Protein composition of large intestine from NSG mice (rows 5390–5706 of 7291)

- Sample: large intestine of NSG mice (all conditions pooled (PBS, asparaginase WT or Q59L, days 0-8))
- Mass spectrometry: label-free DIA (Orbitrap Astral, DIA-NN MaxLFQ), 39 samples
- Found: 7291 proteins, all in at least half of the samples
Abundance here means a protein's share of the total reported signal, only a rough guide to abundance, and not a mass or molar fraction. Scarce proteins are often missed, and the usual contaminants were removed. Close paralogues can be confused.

Slc4a1ap (Solute carrier family 4 (anion exchanger), member 1, adaptor protein): 14 ppm; Zng1 (Zinc-regulated GTPase metalloprotein activator 1): 14 ppm; Lrch4 (Leucine-rich repeat and calponin homology domain-containing protein 4): 14 ppm; Wdr73 (Integrator complex assembly factor WDR73): 14 ppm; Ciao3 (Cytosolic iron-sulfur assembly component 3): 14 ppm; Cfap36 (Cilia- and flagella-associated protein 36): 14 ppm; Imp3 (U3 small nucleolar ribonucleoprotein protein IMP3): 14 ppm; Osbpl8 (Oxysterol-binding protein-related protein 8): 14 ppm; Smarcad1 (SWI/SNF-related matrix-associated actin-dependent regulator of chromatin subfamily A containing DEAD/H box 1): 14 ppm; Tigar (Fructose-2,6-bisphosphatase TIGAR): 14 ppm; Gnl2 (Nucleolar GTP-binding protein 2): 14 ppm; Sema4f (Semaphorin-4F): 14 ppm; Dclk2 (Serine/threonine-protein kinase DCLK2): 14 ppm; Pdp2 ([Pyruvate dehydrogenase [acetyl-transferring]]-phosphatase 2, mitochondrial): 14 ppm; Cnot10 (CCR4-NOT transcription complex subunit 10): 14 ppm; Gprc5a (Retinoic acid-induced protein 3): 14 ppm; Rbms2 (RNA-binding motif, single-stranded-interacting protein 2): 14 ppm; Rabgap1l (Rab GTPase-activating protein 1-like): 14 ppm; Ankrd46 (Ankyrin repeat domain-containing protein 46): 14 ppm; Upf2 (Regulator of nonsense transcripts 2): 14 ppm; Atg9a (Autophagy-related protein 9A): 14 ppm; Ptprd (Receptor-type tyrosine-protein phosphatase delta): 14 ppm.
Prkar2b (cAMP-dependent protein kinase type II-beta regulatory subunit): 14 ppm; Wdr3 (WD repeat-containing protein 3): 14 ppm; Gpatch11 (G patch domain-containing protein 11): 14 ppm; Btaf1 (B-TFIID TATA-box binding protein associated factor 1): 14 ppm; Ptar1 (Protein prenyltransferase alpha subunit repeat containing 1): 14 ppm; Cdkal1 (Threonylcarbamoyladenosine tRNA methylthiotransferase): 14 ppm; Rtn1 (Reticulon-1): 14 ppm; Cmss1 (Protein CMSS1): 14 ppm; Celsr3 (Cadherin EGF LAG seven-pass G-type receptor 3): 14 ppm; Rasa4 (Ras GTPase-activating protein 4): 14 ppm; Hs2st1 (Heparan sulfate 2-O-sulfotransferase 1): 14 ppm; Mettl16 (RNA N(6)-adenosine-methyltransferase METTL16): 14 ppm; Dnaaf5 (Dynein axonemal assembly factor 5): 14 ppm; Inpp5b (Type II inositol 1,4,5-trisphosphate 5-phosphatase): 14 ppm; Dync2h1 (Cytoplasmic dynein 2 heavy chain 1): 14 ppm; Nrbf2 (Nuclear receptor-binding factor 2): 14 ppm; Bmp2k (BMP-2-inducible protein kinase): 14 ppm; Bag4 (BAG family molecular chaperone regulator 4): 14 ppm; Txndc9 (Thioredoxin domain-containing protein 9): 14 ppm; Wdr5 (WD repeat-containing protein 5): 14 ppm; Polr3f (DNA-directed RNA polymerase III subunit RPC6): 14 ppm; Pxk (PX domain-containing protein kinase-like protein): 14 ppm.
Gdpgp1 (GDP-D-glucose phosphorylase 1): 14 ppm; Ifit2 (Interferon-induced protein with tetratricopeptide repeats 2): 14 ppm; Mtmr12 (Myotubularin-related protein 12): 14 ppm; Noc2l (Nucleolar complex protein 2 homolog): 14 ppm; Tdg (G/T mismatch-specific thymine DNA glycosylase): 14 ppm; Wdfy3 (WD repeat and FYVE domain-containing protein 3): 13 ppm; Pdcd11 (Protein RRP5 homolog): 13 ppm; Lrsam1 (E3 ubiquitin-protein ligase LRSAM1): 13 ppm; Sv2a (Synaptic vesicle glycoprotein 2A): 13 ppm; Osbpl10 (Oxysterol-binding protein-related protein 10): 13 ppm; Plekhg3 (Pleckstrin homology domain-containing family G member 3): 13 ppm; Nat9 (Alpha/beta-tubulin-N-acetyltransferase 9): 13 ppm; Hmcn1 (Hemicentin-1): 13 ppm; Fam83b (Protein FAM83B): 13 ppm; Slc9a6 (Sodium/hydrogen exchanger 6): 13 ppm; Rsf1 (Remodeling and spacing factor 1): 13 ppm; Mst1r (Macrophage-stimulating protein receptor): 13 ppm; Sorl1 (Sortilin-related receptor): 13 ppm; Btd (Biotinidase): 13 ppm; Akt3 (RAC-gamma serine/threonine-protein kinase): 13 ppm; Padi2 (Protein-arginine deiminase type-2): 13 ppm; Capn7 (Calpain-7): 13 ppm.
B3galt6 (Beta-1,3-galactosyltransferase 6): 13 ppm; Dhx37 (DEAH (Asp-Glu-Ala-His) box polypeptide 37): 13 ppm; Hal (Histidine ammonia-lyase): 13 ppm; Apob (Apolipoprotein B-100): 13 ppm; Reck (Reversion-inducing cysteine-rich protein with Kazal motifs): 13 ppm; Gga3 (ADP-ribosylation factor-binding protein GGA3): 13 ppm; Epb42 (Protein 4.2): 13 ppm; Slc25a46 (Mitochondrial outer membrane protein SLC25A46): 13 ppm; Kri1 (Protein KRI1 homolog): 13 ppm; Cyp4f17 (Cytochrome P450, family 4, subfamily f, polypeptide 17): 13 ppm; Adck5 (Uncharacterized aarF domain-containing protein kinase 5): 13 ppm; Syf2 (Pre-mRNA-splicing factor SYF2): 13 ppm; Gins2 (DNA replication complex GINS protein PSF2): 13 ppm; Erbb3 (Receptor tyrosine-protein kinase erbB-3): 13 ppm; Tsen34 (tRNA-splicing endonuclease subunit Sen34): 13 ppm; Rps5 (Small ribosomal subunit protein uS7): 13 ppm; Utp18 (U3 small nucleolar RNA-associated protein 18 homolog): 13 ppm; Otud7b (OTU domain-containing protein 7B): 13 ppm; Rint1 (RAD50-interacting protein 1): 13 ppm; Cbll1 (E3 ubiquitin-protein ligase Hakai): 13 ppm; Pcdh7 (Protocadherin 7): 13 ppm; Ints10 (Integrator complex subunit 10): 13 ppm.
Tprn (Taperin): 13 ppm; Pcf11 (Pre-mRNA cleavage complex 2 protein Pcf11): 13 ppm; Pnpla6 (Patatin-like phospholipase domain-containing protein 6): 13 ppm; Mpp2 (MAGUK p55 subfamily member 2): 13 ppm; Pom121 (Nuclear envelope pore membrane protein POM 121): 13 ppm; Cyp4f14 (Leukotriene-B4 omega-hydroxylase 3): 13 ppm; Sft2d2 (Vesicle transport protein SFT2B): 13 ppm; Ints8 (Integrator complex subunit 8): 13 ppm; Traf2 (TNF receptor-associated factor 2): 13 ppm; Fam174b (Membrane protein FAM174B): 13 ppm; Ppp1r9a (Neurabin-1): 13 ppm; Pald1 (Paladin): 13 ppm; Bloc1s3 (Biogenesis of lysosome-related organelles complex 1 subunit 3): 13 ppm; Nemp1 (Nuclear envelope integral membrane protein 1): 13 ppm; Taf7 (Transcription initiation factor TFIID subunit 7): 13 ppm; Adam17 (Disintegrin and metalloproteinase domain-containing protein 17): 13 ppm; Ids (Iduronate 2-sulfatase): 13 ppm; Sec62 (Translocation protein SEC62): 13 ppm; Cacnb1 (Voltage-dependent L-type calcium channel subunit beta-1): 13 ppm; Rhog (Rho-related GTP-binding protein RhoG): 13 ppm; Ints11 (Integrator complex subunit 11): 13 ppm; Ncor2 (Nuclear receptor corepressor 2): 13 ppm.
Mfsd5 (Molybdate-anion transporter): 13 ppm; Casp9 (Caspase-9): 13 ppm; Arhgef40 (Rho guanine nucleotide exchange factor 40): 13 ppm; Pex14 (Peroxisomal membrane protein PEX14): 13 ppm; Tle4 (Transducin-like enhancer protein 4): 13 ppm; Calcoco1 (Calcium-binding and coiled-coil domain-containing protein 1): 13 ppm; Exog (Nuclease EXOG, mitochondrial): 13 ppm; Snta1 (Alpha-1-syntrophin): 13 ppm; Timm10b (Mitochondrial import inner membrane translocase subunit Tim10 B): 13 ppm; Ppp6r2 (Serine/threonine-protein phosphatase 6 regulatory subunit 2): 13 ppm; Ctif (CBP80/20-dependent translation initiation factor): 13 ppm; Tmem106b (Transmembrane protein 106B): 13 ppm; Fgfr1op2 (FGFR1 oncogene partner 2 homolog): 13 ppm; Qrich1 (Transcriptional regulator QRICH1): 13 ppm; Guf1 (Translation factor Guf1, mitochondrial): 13 ppm; Crtap (Cartilage-associated protein): 13 ppm; Ubtd1 (Ubiquitin domain-containing protein 1): 13 ppm; Hat1 (Histone acetyltransferase type B catalytic subunit): 13 ppm; Rasa2 (Ras GTPase-activating protein 2): 13 ppm; Pigg (Phosphatidylinositol glycan anchor biosynthesis, class G): 13 ppm; Lsamp (Limbic system-associated membrane protein): 13 ppm; Adpgk (ADP-dependent glucokinase): 13 ppm.
Gtf3c2 (General transcription factor 3C polypeptide 2): 13 ppm; Wdr81 (WD repeat-containing protein 81): 13 ppm; Pcsk6 (Proprotein convertase subtilisin/kexin type 6): 13 ppm; Commd6 (COMM domain-containing protein 6): 13 ppm; Bms1 (BMS1 homolog, ribosome assembly protein (Yeast)): 13 ppm; Zranb2 (Zinc finger Ran-binding domain-containing protein 2): 13 ppm; Gbp3 (Guanylate-binding protein 3): 13 ppm; Use1 (Vesicle transport protein USE1): 13 ppm; Vangl1 (Vang-like protein 1): 13 ppm; Hpgds (Hematopoietic prostaglandin D synthase): 13 ppm; Baz2a (Bromodomain adjacent to zinc finger domain protein 2A): 13 ppm; Polr2g (DNA-directed RNA polymerase II subunit RPB7): 13 ppm; Mapk8ip3 (C-Jun-amino-terminal kinase-interacting protein 3): 13 ppm; Frk (Tyrosine-protein kinase FRK): 13 ppm; Taf9b (Transcription initiation factor TFIID subunit 9B): 13 ppm; Mkln1 (Muskelin): 13 ppm; Phf14 (PHD finger protein 14): 13 ppm; Grpel2 (GrpE protein homolog 2, mitochondrial): 13 ppm; Iqsec2 (IQ motif and SEC7 domain-containing protein 2): 13 ppm; Smad3 (Mothers against decapentaplegic homolog 3): 13 ppm; Pard3b (Partitioning defective 3 homolog B): 13 ppm; Fbxw11 (F-box/WD repeat-containing protein 11): 13 ppm.
Dxo (Decapping and exoribonuclease protein): 13 ppm; Git2 (ARF GTPase-activating protein GIT2): 13 ppm; Mon1a (Vacuolar fusion protein MON1 homolog A): 13 ppm; Hmg20a (High mobility group protein 20A): 13 ppm; Eef1akmt2 (EEF1A lysine methyltransferase 2): 13 ppm; Lrrk1 (Leucine-rich repeat serine/threonine-protein kinase 1): 13 ppm; Rnaseh2b (Ribonuclease H2 subunit B): 13 ppm; Dnajc17 (DnaJ homolog subfamily C member 17): 13 ppm; Ston1 (Stonin-1): 13 ppm; Aida (Axin interactor, dorsalization-associated protein): 13 ppm; Bace2 (Beta-secretase 2): 13 ppm; Gsdmc3 (Gasdermin-C3): 13 ppm; Pisd (Phosphatidylserine decarboxylase proenzyme, mitochondrial): 13 ppm; Ifi202 (Interferon-activable protein 202): 13 ppm; Usp33 (Ubiquitin carboxyl-terminal hydrolase 33): 13 ppm; Micall1 (MICAL-like protein 1): 13 ppm; Rrp12 (RRP12-like protein): 13 ppm; Ring1 (E3 ubiquitin-protein ligase RING1): 13 ppm; Tmem181a (Transmembrane protein 181A): 13 ppm; Kifbp (KIF-binding protein): 13 ppm; Nmd3 (60S ribosomal export protein NMD3): 13 ppm; Tmed8 (Protein TMED8): 13 ppm.
Ncaph (Condensin complex subunit 2): 13 ppm; Map3k7 (Mitogen-activated protein kinase kinase kinase 7): 13 ppm; Cip2a (Protein CIP2A): 13 ppm; Calcrl (Calcitonin gene-related peptide type 1 receptor): 13 ppm; Fmo5 (Flavin-containing monooxygenase 5): 13 ppm; Eif4e2 (Eukaryotic translation initiation factor 4E type 2): 13 ppm; Lbh (Protein LBH): 13 ppm; Arhgap31 (Rho GTPase-activating protein 31): 13 ppm; Tsfm (Elongation factor Ts, mitochondrial): 13 ppm; Pi4kb (Phosphatidylinositol 4-kinase beta): 13 ppm; Nip7 (60S ribosome subunit biogenesis protein NIP7 homolog): 13 ppm; Ache (Acetylcholinesterase): 13 ppm; Gprin3 (G protein-regulated inducer of neurite outgrowth 3): 13 ppm; Ralgapa2 (Ral GTPase-activating protein subunit alpha-2): 13 ppm; Fry (Protein furry homolog): 13 ppm; Mettl3 (N(6)-adenosine-methyltransferase catalytic subunit METTL3): 13 ppm; Gab2 (GRB2-associated-binding protein 2): 13 ppm; Reps2 (RalBP1-associated Eps domain-containing protein 2): 13 ppm; Znf830 (Zinc finger protein 830): 13 ppm; Vrk3 (Serine/threonine-protein kinase VRK3): 13 ppm; Hdac4 (Histone deacetylase 4): 13 ppm; Map4k5 (Mitogen-activated protein kinase kinase kinase kinase 5): 13 ppm.
Pgap4 (GPI-N-acetylgalactosamine transferase PGAP4): 13 ppm; Cldn2 (Claudin-2): 13 ppm; Snx13 (Sorting nexin-13): 13 ppm; Gbp6 (Guanylate-binding protein 6): 13 ppm; Fmnl2 (Formin-like protein 2): 13 ppm; Apoc1 (Apolipoprotein C-I): 13 ppm; Vps8 (Vacuolar protein sorting-associated protein 8 homolog): 13 ppm; Pkp1 (Plakophilin-1): 13 ppm; Madd (MAP kinase-activating death domain protein): 13 ppm; Nos1ap (Carboxyl-terminal PDZ ligand of neuronal nitric oxide synthase protein): 12 ppm; Crybg2 (Crystallin beta-gamma domain containing 2): 12 ppm; Arhgef26 (Rho guanine nucleotide exchange factor 26): 12 ppm; Txlng (Gamma-taxilin): 12 ppm; Mapda (N6-Methyl-AMP deaminase): 12 ppm; Cdr2l (Cerebellar degeneration-related protein 2-like): 12 ppm; Inpp4b (Type II inositol 3,4-bisphosphate 4-phosphatase): 12 ppm; Polr2j (DNA-directed RNA polymerase II subunit RPB11): 12 ppm; Pcdhgc3 (Protocadherin gamma-C3): 12 ppm; Wwp1 (NEDD4-like E3 ubiquitin-protein ligase WWP1): 12 ppm; Tmem186 (Transmembrane protein 186): 12 ppm; Fdft1 (Squalene synthase): 12 ppm; Msto1 (Protein misato homolog 1): 12 ppm.
Plxna4 (Plexin-A4): 12 ppm; Nradd (Death domain-containing membrane protein NRADD): 12 ppm; Scml4 (Sex comb on midleg-like protein 4): 12 ppm; Pkd2 (Polycystin-2): 12 ppm; Rps6kb2 (Ribosomal protein S6 kinase beta-2): 12 ppm; Tmod2 (Tropomodulin-2): 12 ppm; Utp6 (U3 small nucleolar RNA-associated protein 6 homolog): 12 ppm; Mocs2 (Molybdopterin synthase catalytic subunit): 12 ppm; Tmem102 (Transmembrane protein 102): 12 ppm; Rnf123 (E3 ubiquitin-protein ligase RNF123): 12 ppm; Agap3 (Arf-GAP with GTPase, ANK repeat and PH domain-containing protein 3): 12 ppm; Ddr2 (Discoidin domain-containing receptor 2): 12 ppm; Mycbp2 (E3 ubiquitin-protein ligase MYCBP2): 12 ppm; Tmem97 (Sigma intracellular receptor 2): 12 ppm; Prrc2b (Protein PRRC2B): 12 ppm; Mdc1 (Mediator of DNA damage checkpoint protein 1): 12 ppm; Fmo4 (Dimethylaniline monooxygenase [N-oxide-forming] 4): 12 ppm; Ctu2 (Cytoplasmic tRNA 2-thiolation protein 2): 12 ppm; Tmem30a (Cell cycle control protein 50A): 12 ppm; Abraxas1 (BRCA1-A complex subunit Abraxas 1): 12 ppm; Rft1 (Man(5)GlcNAc(2)-PP-dolichol translocation protein RFT1): 12 ppm; Zc2hc1a (Zinc finger C2HC domain-containing protein 1A): 12 ppm.
Emc3 (ER membrane protein complex subunit 3): 12 ppm; Mndal (Myeloid cell nuclear differentiation antigen-like protein): 12 ppm; Unk (RING finger protein unkempt homolog): 12 ppm; Utp14a (U3 small nucleolar RNA-associated protein 14 homolog A): 12 ppm; Samd4a (Protein Smaug homolog 1): 12 ppm; Atn1 (Atrophin-1): 12 ppm; Vps41 (Vacuolar protein sorting-associated protein 41 homolog): 12 ppm; Clk3 (Dual specificity protein kinase CLK3): 12 ppm; Pcsk1 (Neuroendocrine convertase 1): 12 ppm; Nob1 (RNA-binding protein NOB1): 12 ppm; Cda (Cytidine deaminase): 12 ppm; Nfatc2 (Nuclear factor of activated T-cells, cytoplasmic 2): 12 ppm; Dchs1 (Protocadherin-16): 12 ppm; Trip4 (Activating signal cointegrator 1): 12 ppm; Ss18 (Protein SSXT): 12 ppm; Pank1 (Pantothenate kinase 1): 12 ppm; Mgl2 (Macrophage galactose N-acetyl-galactosamine specific lectin 2): 12 ppm; Mgmt (Methylated-DNA--protein-cysteine methyltransferase): 12 ppm; Prkcz (Protein kinase C zeta type): 12 ppm; Rcbtb2 (RCC1 and BTB domain-containing protein 2): 12 ppm; Dock6 (Dedicator of cytokinesis protein 6): 12 ppm; Lrrc20 (Leucine-rich repeat-containing protein 20): 12 ppm.
Cables1 (CDK5 and ABL1 enzyme substrate 1): 12 ppm; C1qa (Complement C1q subcomponent subunit A): 12 ppm; Chchd6 (MICOS complex subunit Mic25): 12 ppm; Dock11 (Dedicator of cytokinesis protein 11): 12 ppm; Map3k4 (Mitogen-activated protein kinase kinase kinase 4): 12 ppm; Nacad (NAC-alpha domain-containing protein 1): 12 ppm; Il6st (Interleukin-6 receptor subunit beta): 12 ppm; Mthfd2 (Bifunctional methylenetetrahydrofolate dehydrogenase/cyclohydrolase, mitochondrial): 12 ppm; Gpam (Glycerol-3-phosphate acyltransferase 1, mitochondrial): 12 ppm; Zmiz2 (Zinc finger MIZ domain-containing protein 2): 12 ppm; Wac (WW domain-containing adapter protein with coiled-coil): 12 ppm; Tex2 (Testis-expressed protein 2): 12 ppm; Odad2 (Outer dynein arm-docking complex subunit 2): 12 ppm; Chuk (Inhibitor of nuclear factor kappa-B kinase subunit alpha): 12 ppm; Kin (DNA/RNA-binding protein KIN17): 12 ppm; Zhx2 (Zinc fingers and homeoboxes protein 2): 12 ppm; Trim26 (Tripartite motif-containing protein 26): 12 ppm; Sts (Steryl-sulfatase): 12 ppm; Abhd4 ((Lyso)-N-acylphosphatidylethanolamine lipase): 12 ppm; Sgf29 (SAGA-associated factor 29): 12 ppm; Dhx35 (Probable ATP-dependent RNA helicase DHX35): 12 ppm; Bloc1s5 (Biogenesis of lysosome-related organelles complex 1 subunit 5): 12 ppm.
Ptges (Prostaglandin E synthase): 12 ppm; Ercc3 (General transcription and DNA repair factor IIH helicase/translocase subunit XPB): 12 ppm; Slc25a29 (Mitochondrial basic amino acids transporter): 12 ppm; Kdm2a (Lysine-specific demethylase 2A): 12 ppm; Tgfbrap1 (Transforming growth factor-beta receptor-associated protein 1): 12 ppm; Ftsj3 (pre-rRNA 2'-O-ribose RNA methyltransferase FTSJ3): 12 ppm; Arhgap23 (Rho GTPase-activating protein 23): 12 ppm; Chd1 (Chromodomain-helicase-DNA-binding protein 1): 12 ppm; Camsap1 (Calmodulin-regulated spectrin-associated protein 1): 12 ppm; Gch1 (GTP cyclohydrolase 1): 12 ppm; Tk2 (Thymidine kinase 2, mitochondrial): 12 ppm; Smg6 (Telomerase-binding protein EST1A): 12 ppm; Muc4 (Mucin-4): 12 ppm; Zdhhc17 (Palmitoyltransferase ZDHHC17): 12 ppm; Ccdc86 (Coiled-coil domain-containing protein 86): 12 ppm; Tmem176b (Transmembrane protein 176B): 12 ppm; C1qc (Complement C1q subcomponent subunit C): 12 ppm; Rbm15b (Putative RNA-binding protein 15B): 12 ppm; Gm12250 (Interferon-gamma-inducible GTPase 10): 12 ppm; Dck (Deoxycytidine kinase): 12 ppm; Glmn (Glomulin): 12 ppm; Noa1 (Nitric oxide-associated protein 1): 12 ppm.
Arl2bp (ADP-ribosylation factor-like protein 2-binding protein): 12 ppm; Epn3 (Epsin-3): 12 ppm; Ncapd2 (Condensin complex subunit 1): 12 ppm; Cpn2 (Carboxypeptidase N subunit 2): 12 ppm; Rps6kc1 (Ribosomal protein S6 kinase delta-1): 12 ppm; Kctd17 (Potassium channel tetramerisation domain containing 17): 12 ppm; Mospd2 (Motile sperm domain-containing protein 2): 12 ppm; Nedd1 (Protein NEDD1): 12 ppm; Abca8b (ABC-type organic anion transporter ABCA8B): 12 ppm.